PME17 Probable pectinesterase/pectinesterase inhibitor 17, Arabidopsis thaliana

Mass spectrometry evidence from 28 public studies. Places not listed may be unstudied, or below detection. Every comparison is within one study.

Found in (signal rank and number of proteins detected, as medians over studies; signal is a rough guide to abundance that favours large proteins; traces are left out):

• root — rank 690 of 4800 (7 studies, 420 to 1300)
• leaf trichomes — rank 500 of 940 (1 study)
• shoot — rank 1800 of 6100 (2 studies, 1100 to 2500)
• whole plant — rank 2300 of 4800 (2 studies, 1300 to 3200)
• seedling — rank 2800 of 5200 (8 studies, middle half 2200 to 3100)
• seed — rank 4700 of 7800 (1 study)

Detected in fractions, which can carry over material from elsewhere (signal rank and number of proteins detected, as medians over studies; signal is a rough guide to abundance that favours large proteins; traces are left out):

• leaf apoplast, apoplastic fluid (Arabidopsis thaliana with Albugo candida) — rank 110 of 2000 (1 study)
• leaf apoplast, apoplastic fluid (Arabidopsis thaliana with Albugo laibachii) — rank 190 of 2000 (1 study)
• root, plasma membrane — rank 810 of 4800 (1 study)

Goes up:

• ciaf1-1 mutant vs wild type Col-0 — leaves of mature rosette of Arabidopsis thaliana — 1.7x (n=2)
• pNHP1 line vs wild type — leaves of 28-day-old Arabidopsis thaliana plants — 5.5x (n=3)
• pNHP2 line vs wild type — leaves of 28-day-old Arabidopsis thaliana plants — 7.7x (n=3)
• gnat7 knockout vs wild type — rosette leaves of 7-week-old Arabidopsis thaliana Col-0 plants grown in short days — 2x (n=4)
• Albugo candida Nc2 infection (10 days) vs uninfected — apoplastic fluid from leaves of Arabidopsis thaliana — 16x (n=3)
• G. diazotrophicus PAL5 volatiles (21 days) vs no volatiles — roots of Arabidopsis thaliana seedlings — 1.7x (n=3)
• Cvi-0 vs Col-0, imbibed seeds, polysomal fraction — seeds of Arabidopsis thaliana accession Cvi-0 vs seeds of Arabidopsis thaliana accession Col-0 — 5.6x (n=3)
• heterozygous uS10c deletion vs wild type — 3-day-old Arabidopsis thaliana seedlings — 5.8x (n=3)
• snap33-1 mutant vs wild type — 12-day-old Arabidopsis thaliana seedlings — 4.2x (n=3)
• var1-1 mutant vs wild type, under cold stress at 12 °C — whole Arabidopsis thaliana plants — 28x (n=3)
• 100 mM NaCl vs no added NaCl — culture medium of Arabidopsis thaliana seedlings co-cultivated with Trichoderma harzianum CBS 226.95 in liquid PNM medium — 21x (n=3)
• carbon starvation vs control with carbon, in atg5 knockout — Arabidopsis thaliana plants — 5.9x (n=4)
• nitrogen starvation vs control with nitrogen, in atg5 knockout — Arabidopsis thaliana plants — 2.5x (n=4)
• carbon starvation vs control with carbon, in atg7 knockout — Arabidopsis thaliana plants — 7.7x (n=4)
• carbon starvation vs control with carbon, in atg8 nine-gene mutant — Arabidopsis thaliana plants — 8.7x (n=4)
• nitrogen starvation vs control with nitrogen, in atg8 nine-gene mutant — Arabidopsis thaliana plants — 1.5x (n=4)

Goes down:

• proUBQ10::sfGFP-MfnG (OMY-producing) vs wild type — roots of 14-day-old Arabidopsis thaliana seedlings grown on MS Gelzan plates — 2.4x (n=3)
• 48 h white light vs 0 h (etiolated) — whole seedlings of Arabidopsis thaliana Col-0 grown 3 days in the dark — 1.8x (n=3)
• 72 h white light vs 0 h (etiolated) — whole seedlings of Arabidopsis thaliana Col-0 grown 3 days in the dark — 1.5x (n=3)
• 96 h white light vs 0 h (etiolated) — whole seedlings of Arabidopsis thaliana Col-0 grown 3 days in the dark — 2.1x (n=3)
• lon1-1 mutant vs wild type Col-0 — 8-day-old dark-grown seedlings of Arabidopsis thaliana — 1.8x (n=3)